NCU08678 Translation machinery-associated protein 20 in Neurospora crassa

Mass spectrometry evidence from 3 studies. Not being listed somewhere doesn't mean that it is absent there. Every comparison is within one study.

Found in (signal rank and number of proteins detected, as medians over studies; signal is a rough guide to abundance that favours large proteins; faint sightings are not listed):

• cultured cells  #920 of 3200 (2 studies, 800 to 1000)
• conidia  #1500 of 3600 (1 study)
• mycelium  #1700 of 3600 (1 study)